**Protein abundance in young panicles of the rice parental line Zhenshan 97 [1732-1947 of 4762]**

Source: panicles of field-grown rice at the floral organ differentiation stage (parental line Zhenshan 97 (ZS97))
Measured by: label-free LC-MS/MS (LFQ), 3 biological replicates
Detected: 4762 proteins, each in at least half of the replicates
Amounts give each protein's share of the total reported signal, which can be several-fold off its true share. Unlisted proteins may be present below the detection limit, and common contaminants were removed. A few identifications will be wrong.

1732. OsMH_02T0089300.2 – outer envelope protein 80, chloroplastic; 95 ppm
1733. OsMH_07T0420500.1 – AP-4 complex subunit mu; 95 ppm
1734. OsMH_10T0315000.2 – mediator of RNA polymerase II transcription subunit 16; 95 ppm
1735. OsMH_01T0056400.1 – acyl-coenzyme A oxidase 4, peroxisomal; 95 ppm
1736. OsMH_05T0461800.1 – mitochondrial adenine nucleotide transporter ADNT1; 95 ppm
1737. OsMH_08T0456200.1 – squamosa promoter-binding-like protein 14; 95 ppm
1738. OsMH_12T0310200.2 – ATP-citrate synthase alpha chain protein 3; 94 ppm
1739. OsMH_08T0319300.1 – 2-oxoglutarate-dependent dioxygenase AOP3; 94 ppm
1740. OsMH_12T0062900.3 – dystrophia myotonica WD repeat-containing protein isoform X2; 94 ppm
1741. OsMH_10T0123600.2 – ubiquitin-fold modifier-conjugating enzyme 1; 94 ppm
1742. OsMH_05T0325400.1 – ATP synthase CF1 beta subunit (chloroplast); 94 ppm
1743. OsMH_01T0543000.1 – mitochondrial acidic protein mam33 isoform X2; 94 ppm
1744. OsMH_05T0383300.1 – metacaspase-5; 94 ppm
1745. OsMH_03T0392800.2 – 60S ribosomal protein L15 isoform X3; 94 ppm
1746. OsMH_12T0373300.1 – microtubule-associated protein 70-1; 94 ppm
1747. OsMH_06T0436800.1 – glyceraldehyde-3-phosphate dehydrogenase GAPCP1, chloroplastic; 94 ppm
1748. OsMH_09T0060800.1 – auxin transport protein BIG; 93 ppm
1749. OsMH_01T0137900.1 – 5-nucleotidase domain-containing protein 4 isoform X1; 93 ppm
1750. OsMH_02T0093900.1 – protein WVD2-like 1; 93 ppm
1751. OsMH_05T0295400.1 – mannosylglycoprotein endo-beta-mannosidase; 93 ppm
1752. OsMH_07T0453900.4 – 4-alpha-glucanotransferase DPE2; 93 ppm
1753. OsMH_06T0406200.1 – tryptophan synthase beta chain 2 isoform X3; 93 ppm
1754. OsMH_06T0271100.1 – translation initiation factor eIF-2B subunit gamma; 93 ppm
1755. OsMH_04T0554700.1 – ras-related protein RABC1-like; 93 ppm
1756. OsMH_04T0336600.1 – putative 12-oxophytodienoate reductase 12; 93 ppm
1757. OsMH_08T0452700.1 – monothiol glutaredoxin-S10; 93 ppm
1758. OsMH_09T0129400.1 – phosphoenolpyruvate/phosphate translocator 1, chloroplastic; 93 ppm
1759. OsMH_03T0132700.1 – nucleolin; 92 ppm
1760. OsMH_03T0074300.1 – GEM-like protein 1; 92 ppm
1761. OsMH_05T0022500.1 – isovaleryl-CoA dehydrogenase, mitochondrial; 92 ppm
1762. OsMH_12T0293100.1 – nucleoside diphosphate kinase 2, chloroplastic; 92 ppm
1763. OsMH_09T0310900.1 – plant UBX domain-containing protein 10; 92 ppm
1764. OsMH_11T0439400.1 – probable NADH dehydrogenase [ubiquinone] 1 alpha subcomplex subunit 12; 92 ppm
1765. OsMH_06T0447500.1 – L-ascorbate oxidase homolog; 92 ppm
1766. OsMH_04T0433200.1 – probable aquaporin PIP1-2; 92 ppm
1767. OsMH_11T0138900.1 – ER membrane protein complex subunit 10; 92 ppm
1768. OsMH_02T0567000.1 – mRNA-decapping enzyme subunit 2; 92 ppm
1769. OsMH_04T0245000.1 – probable aldo-keto reductase 2; 92 ppm
1770. OsMH_04T0546500.1 – oxalate--CoA ligase; 91 ppm
1771. OsMH_02T0377100.1 – ribosome biogenesis protein BRX1; 91 ppm
1772. OsMH_01T0138000.1 – 50S ribosomal protein L3-2, chloroplastic; 91 ppm
1773. OsMH_02T0490500.1 – 65-kDa microtubule-associated protein 1; 91 ppm
1774. OsMH_09T0358300.1 – probable 26S proteasome non-ATPase regulatory subunit 3; 91 ppm
1775. OsMH_10T0321800.1 – LOW QUALITY PROTEIN: monocopper oxidase-like protein SKU5; 91 ppm
1776. OsMH_04T0445900.1 – fasciclin-like arabinogalactan protein 8; 91 ppm
1777. OsMH_03T0471600.1 – ankyrin-3; 90 ppm
1778. OsMH_05T0339200.1 – ferredoxin-6, chloroplastic; 90 ppm
1779. OsMH_05T0460400.1 – late embryogenesis abundant protein Lea14-A; 90 ppm
1780. OsMH_12T0259400.2 – protein SPIRAL1-like 3; 90 ppm
1781. OsMH_06T0235900.2 – UPF0261 protein RA0729; 90 ppm
1782. OsMH_03T0145100.2 – partner of Y14 and mago isoform X1; 90 ppm
1783. OsMH_02T0158000.6 – probable tocopherol cyclase, chloroplastic; 90 ppm
1784. OsMH_11T0038000.1 – DNA-directed RNA polymerase V subunit 5A; 90 ppm
1785. OsMH_01T0647400.1 – cyclin-dependent kinase B1-1; 90 ppm
1786. OsMH_05T0202300.1 – guanosine nucleotide diphosphate dissociation inhibitor 1; 90 ppm
1787. OsMH_12T0031500.2 – probable calcium-binding protein CML49; 90 ppm
1788. OsMH_06T0055100.1 – protein disulfide isomerase-like 1-5; 89 ppm
1789. OsMH_06T0210900.2 – thioredoxin reductase NTRA; 89 ppm
1790. OsMH_11T0327400.2 – long chain acyl-CoA synthetase 2; 89 ppm
1791. OsMH_02T0577800.2 – serine/threonine-protein phosphatase PP1; 89 ppm
1792. OsMH_05T0425400.1 – AP-1 complex subunit mu-2; 89 ppm
1793. OsMH_09T0109300.1 – serine/threonine-protein phosphatase PP-X isozyme 2 isoform X1; 89 ppm
1794. OsMH_11T0311500.4 – probable Xaa-Pro aminopeptidase P isoform X1; 89 ppm
1795. OsMH_10T0195700.1 – acetyl-CoA carboxylase 1; 89 ppm
1796. OsMH_01T0005500.1 – isoflavone reductase homolog IRL; 89 ppm
1797. OsMH_09T0254900.1 – 26S proteasome non-ATPase regulatory subunit 9; 89 ppm
1798. OsMH_09T0294100.2 – cyclic AMP-dependent transcription factor ATF-6 beta; 89 ppm
1799. OsMH_02T0519200.1 – type I inositol polyphosphate 5-phosphatase 5; 89 ppm
1800. OsMH_07T0056800.5 – syntaxin-132; 89 ppm
1801. OsMH_03T0544200.2 – upstream activation factor subunit spp27-like; 88 ppm
1802. OsMH_04T0508400.1 – microtubule-associated protein RP/EB family member 1A; 88 ppm
1803. OsMH_02T0012200.1 – ATP-dependent helicase BRM; 88 ppm
1804. OsMH_06T0412800.3 – E3 ubiquitin-protein ligase KEG isoform X1; 88 ppm
1805. OsMH_02T0001600.1 – E3 ubiquitin-protein ligase UPL3; 88 ppm
1806. OsMH_03T0248600.1 – cystathionine gamma-synthase 1, chloroplastic; 88 ppm
1807. OsMH_06T0470800.3 – L-arabinokinase isoform X2; 88 ppm
1808. OsMH_08T0046000.3 – monodehydroascorbate reductase 5, mitochondrial isoform X1; 88 ppm
1809. OsMH_02T0416600.1 – bifunctional nitrilase/nitrile hydratase NIT4; 88 ppm
1810. OsMH_05T0365500.1 – phytanoyl-CoA dioxygenase 2 isoform X1; 88 ppm
1811. OsMH_05T0259200.5 – DNA primase small subunit; 88 ppm
1812. OsMH_08T0006900.2 – chromatin assembly factor 1 subunit FAS2 homolog; 88 ppm
1813. OsMH_08T0137400.3 – afadin- and alpha-actinin-binding protein; 88 ppm
1814. OsMH_03T0560400.1 – ferredoxin--NADP reductase, root isozyme, chloroplastic; 87 ppm
1815. OsMH_06T0001600.1 – glutathione gamma-glutamylcysteinyltransferase 1; 87 ppm
1816. OsMH_02T0343300.1 – cytosolic invertase 1; 87 ppm
1817. OsMH_01T0373500.4 – ATP-dependent zinc metalloprotease FTSH 5, mitochondrial; 87 ppm
1818. OsMH_07T0058100.1 – proline--tRNA ligase, chloroplastic/mitochondrial; 87 ppm
1819. OsMH_05T0304800.6 – probable manganese-transporting ATPase PDR2; 87 ppm
1820. OsMH_07T0056800.2 – histone deacetylase 15; 87 ppm
1821. OsMH_05T0423200.1 – SWR1-complex protein 4; 87 ppm
1822. OsMH_02T0394000.1 – la protein 1; 87 ppm
1823. OsMH_03T0250600.3 – probable methyltransferase PMT2; 87 ppm
1824. OsMH_01T0668900.1 – ice-structuring glycoprotein; 87 ppm
1825. OsMH_07T0050800.1 – putative deoxyribonuclease TATDN1 isoform X2; 87 ppm
1826. OsMH_03T0117500.1 – vegetative cell wall protein gp1 isoform X2; 87 ppm
1827. OsMH_03T0112700.1 – leucine-rich repeat receptor-like serine/threonine-protein kinase BAM1; 87 ppm
1828. OsMH_02T0262800.2 – 7-dehydrocholesterol reductase; 87 ppm
1829. OsMH_04T0444800.1 – copper chaperone for superoxide dismutase, chloroplastic; 87 ppm
1830. OsMH_02T0525300.2 – polyadenylate-binding protein 2 isoform X2; 87 ppm
1831. OsMH_08T0263200.1 – phosphoenolpyruvate carboxylase 2; 87 ppm
1832. OsMH_06T0088500.4 – LRR receptor-like serine/threonine-protein kinase ERECTA isoform X1; 87 ppm
1833. OsMH_07T0253500.9 – phosphomannomutase/phosphoglucomutase isoform X2; 87 ppm
1834. OsMH_01T0504000.1 – NADP-dependent malic enzyme isoform X1; 87 ppm
1835. OsMH_04T0545000.1 – phosphomannomutase; 87 ppm
1836. OsMH_09T0309900.1 – nuclear transcription factor Y subunit C-4; 86 ppm
1837. OsMH_09T0353600.3 – protein XAP5 CIRCADIAN TIMEKEEPER; 86 ppm
1838. OsMH_08T0454200.1 – RNA-binding protein 42; 86 ppm
1839. OsMH_05T0475500.1 – syntaxin-71; 86 ppm
1840. OsMH_08T0332000.1 – ultraviolet-B receptor UVR8; 86 ppm
1841. OsMH_07T0378800.3 – glutamyl-tRNA reductase-binding protein, chloroplastic; 86 ppm
1842. OsMH_07T0225700.1 – poly; 86 ppm
1843. OsMH_01T0598000.1 – UDP-glucuronic acid decarboxylase 1; 86 ppm
1844. OsMH_08T0451900.1 – mediator of RNA polymerase II transcription subunit 15a; 86 ppm
1845. OsMH_10T0350800.1 – glutathione S-transferase APIC; 86 ppm
1846. OsMH_09T0208100.1 – zinc finger CCCH domain-containing protein 59; 86 ppm
1847. OsMH_03T0567300.1 – replication factor C subunit 5; 86 ppm
1848. OsMH_03T0611200.1 – serine/threonine protein phosphatase 2A 57 kDa regulatory subunit B theta isoform; 86 ppm
1849. OsMH_01T0620700.2 – uricase; 86 ppm
1850. OsMH_07T0418500.1 – vacuolar protein sorting-associated protein 27 isoform X1; 86 ppm
1851. OsMH_08T0412300.1 – spindle pole body component 110 isoform X2; 85 ppm
1852. OsMH_02T0525400.2 – 24.1 kDa heat shock protein, mitochondrial; 85 ppm
1853. OsMH_06T0416000.1 – U3 small nucleolar RNA-associated protein 21 homolog; 85 ppm
1854. OsMH_05T0328000.1 – amidophosphoribosyltransferase, chloroplastic; 85 ppm
1855. OsMH_01T0691500.1 – beta-galactosidase; 85 ppm
1856. OsMH_12T0039800.1 – pyruvate kinase 2, cytosolic; 85 ppm
1857. OsMH_02T0536900.3 – putative D-cysteine desulfhydrase 1, mitochondrial; 85 ppm
1858. OsMH_08T0442700.2 – WD repeat-containing protein DWA2; 85 ppm
1859. OsMH_02T0541900.1 – UMP-CMP kinase 4-like; 85 ppm
1860. OsMH_07T0356200.1 – probable V-type proton ATPase subunit H; 85 ppm
1861. OsMH_04T0395900.1 – 60S ribosomal protein L14-1; 84 ppm
1862. OsMH_01T0515500.1 – ATP-dependent 6-phosphofructokinase 6 isoform X2; 84 ppm
1863. OsMH_03T0624200.1 – transducin beta-like protein 2; 84 ppm
1864. OsMH_02T0115700.3 – serine/threonine protein phosphatase 2A 55 kDa regulatory subunit B beta isoform isoform X1[Oryza sativa Japonica Group]; 84 ppm
1865. OsMH_12T0039900.2 – leucine-rich repeat receptor-like protein kinase PXC1 isoform X1; 84 ppm
1866. OsMH_03T0061300.1 – alanine--glyoxylate aminotransferase 2 homolog 1, mitochondrial; 84 ppm
1867. OsMH_06T0396900.3 – AT-rich interactive domain-containing protein 6; 84 ppm
1868. OsMH_08T0143600.2 – thioredoxin domain-containing protein 9 homolog; 84 ppm
1869. OsMH_07T0396500.1 – probable indole-3-acetic acid-amido synthetase GH3.8; 84 ppm
1870. OsMH_12T0065400.1 – SWI/SNF complex subunit SWI3C isoform X1; 84 ppm
1871. OsMH_04T0504100.9 – regulation of nuclear pre-mRNA domain-containing protein 1A; 84 ppm
1872. OsMH_03T0596800.1 – anthranilate synthase alpha subunit 1, chloroplastic; 83 ppm
1873. OsMH_12T0365300.1 – ras-related protein RABF2a; 83 ppm
1874. OsMH_03T0592900.1 – expansin-A7; 83 ppm
1875. OsMH_07T0389300.2 – A-kinase anchor protein 17A; 83 ppm
1876. OsMH_04T0352900.1 – 14-3-3-like protein GF14-B; 83 ppm
1877. OsMH_06T0002400.1 – homogentisate 1,2-dioxygenase isoform X2; 83 ppm
1878. OsMH_07T0455100.4 – superoxide dismutase; 83 ppm
1879. OsMH_03T0610200.2 – putative RNA-binding protein Luc7-like 2; 83 ppm
1880. OsMH_03T0509700.1 – COMPASS-like H3K4 histone methylase component WDR5A; 83 ppm
1881. OsMH_02T0567400.1 – clathrin interactor EPSIN 2; 83 ppm
1882. OsMH_02T0587900.1 – alpha-1,3-mannosyl-glycoprotein 2-beta-N-acetylglucosaminyltransferase isoform X1; 83 ppm
1883. OsMH_04T0353800.1 – anthranilate synthase beta subunit 1, chloroplastic; 82 ppm
1884. OsMH_07T0432900.1 – pectin acetylesterase 12; 82 ppm
1885. OsMH_03T0233200.4 – branched-chain-amino-acid aminotransferase-like protein 1 isoform X1; 82 ppm
1886. OsMH_08T0434500.1 – transcription factor PCF2; 82 ppm
1887. OsMH_01T0166300.1 – CO(2)-response secreted protease-like; 82 ppm
1888. OsMH_01T0451800.1 – AMSH-like ubiquitin thioesterase 2 isoform X1; 82 ppm
1889. OsMH_01T0664500.2 – THO complex subunit 2 isoform X1; 82 ppm
1890. OsMH_01T0299300.1 – ATP synthase CF1 alpha subunit (chloroplast); 82 ppm
1891. OsMH_04T0521200.3 – protein KAKU4; 82 ppm
1892. OsMH_02T0200200.1 – coatomer subunit zeta-2; 82 ppm
1893. OsMH_11T0062900.1 – protein TPLATE; 82 ppm
1894. OsMH_05T0004200.1 – ras-related protein RABA2a; 82 ppm
1895. OsMH_05T0427300.1 – FHA domain-containing protein DDL; 81 ppm
1896. OsMH_07T0468100.5 – alpha-galactosidase 3; 81 ppm
1897. OsMH_06T0455600.1 – protein IRX15-LIKE; 81 ppm
1898. OsMH_03T0149200.1 – 17.9 kDa class I heat shock protein; 81 ppm
1899. OsMH_04T0521500.3 – plasma membrane ATPase; 81 ppm
1900. OsMH_05T0425700.1 – farnesyl pyrophosphate synthase; 81 ppm
1901. OsMH_04T0404600.1 – ATP-dependent Clp protease proteolytic subunit; 81 ppm
1902. OsMH_06T0477700.1 – pre-mRNA-splicing factor syf2; 81 ppm
1903. OsMH_05T0283300.1 – conserved oligomeric Golgi complex subunit 5; 81 ppm
1904. OsMH_08T0301400.2 – hypersensitive-induced response protein 1; 81 ppm
1905. OsMH_12T0038600.2 – long chain acyl-CoA synthetase 6, peroxisomal isoform X1; 81 ppm
1906. OsMH_07T0424400.1 – UMP-CMP kinase 3 isoform X2; 81 ppm
1907. OsMH_01T0059700.3 – Golgi to ER traffic protein 4 homolog; 81 ppm
1908. OsMH_05T0315100.2 – beta-hexosaminidase 3; 81 ppm
1909. OsMH_03T0583200.1 – zerumbone synthase; 81 ppm
1910. OsMH_04T0365800.1 – isocitrate dehydrogenase; 81 ppm
1911. OsMH_08T0437300.1 – probable carboxylesterase 8; 80 ppm
1912. OsMH_10T0250600.1 – homocysteine S-methyltransferase 2; 80 ppm
1913. OsMH_05T0073300.1 – heat shock 70 kDa protein 15; 80 ppm
1914. OsMH_03T0608500.1 – prohibitin-2, mitochondrial; 80 ppm
1915. OsMH_01T0155200.5 – DNA gyrase subunit B, chloroplastic/mitochondrial; 80 ppm
1916. OsMH_12T0066400.1 – probable L-ascorbate peroxidase 5, chloroplastic isoform X2; 80 ppm
1917. OsMH_02T0009700.1 – pentatricopeptide repeat-containing protein At2g37230; 80 ppm
1918. OsMH_01T0523700.1 – MACPF domain-containing protein CAD1; 80 ppm
1919. OsMH_04T0470200.1 – probable transcription factor FL; 80 ppm
1920. OsMH_02T0574500.1 – tubulin-folding cofactor A; 80 ppm
1921. OsMH_09T0329500.1 – oleoyl-acyl carrier protein thioesterase 1, chloroplastic; 80 ppm
1922. OsMH_06T0390200.2 – TBCC domain-containing protein 1 isoform X1; 80 ppm
1923. OsMH_05T0349600.1 – BEL1-like homeodomain protein 9; 80 ppm
1924. OsMH_02T0346100.1 – tetratricopeptide repeat protein 33 isoform X2; 80 ppm
1925. OsMH_03T0542400.1 – casein kinase II subunit alpha; 80 ppm
1926. OsMH_02T0587600.1 – callose synthase 3; 80 ppm
1927. OsMH_01T0674200.1 – RNA polymerase II subunit 5-mediating protein homolog; 80 ppm
1928. OsMH_01T0605900.1 – probable mannose-1-phosphate guanylyltransferase 2; 79 ppm
1929. OsMH_03T0273500.2 – DNA-directed RNA polymerase III subunit 2 isoform X1; 79 ppm
1930. OsMH_05T0319600.1 – cytochrome c; 79 ppm
1931. OsMH_02T0028500.2 – anthranilate phosphoribosyltransferase; 79 ppm
1932. OsMH_01T0117000.1 – target of Myb protein 1; 79 ppm
1933. OsMH_04T0423900.1 – ubiquitin carboxyl-terminal hydrolase isozyme L3 isoform X1; 79 ppm
1934. OsMH_01T0715500.1 – dnaJ protein P58IPK homolog; 79 ppm
1935. OsMH_04T0147400.5 – probable cleavage and polyadenylation specificity factor subunit 1 isoform X1; 79 ppm
1936. OsMH_04T0547000.2 – LOW QUALITY PROTEIN: probable serine/threonine-protein kinase At5g41260; 79 ppm
1937. OsMH_07T0367900.2 – probable ADP-ribosylation factor GTPase-activating protein AGD5; 79 ppm
1938. OsMH_07T0363700.1 – vesicle-associated protein 4-1; 79 ppm
1939. OsMH_07T0448300.1 – BTB/POZ and MATH domain-containing protein 1; 79 ppm
1940. OsMH_10T0314900.1 – protein STABILIZED1; 79 ppm
1941. OsMH_08T0008900.1 – U-box domain-containing protein 4; 79 ppm
1942. OsMH_04T0373100.2 – DNA-directed RNA polymerases II and IV subunit 5A; 79 ppm
1943. OsMH_05T0000900.1 – peroxisomal membrane protein PEX14 isoform X1; 79 ppm
1944. OsMH_04T0524000.3 – protein EMSY-LIKE 3; 78 ppm
1945. OsMH_06T0066900.1 – cystathionine beta-lyase, chloroplastic isoform X2; 78 ppm
1946. OsMH_02T0225300.3 – vacuolar protein sorting-associated protein 45 homolog; 78 ppm
1947. OsMH_02T0582900.1 – plant intracellular Ras-group-related LRR protein 6; 78 ppm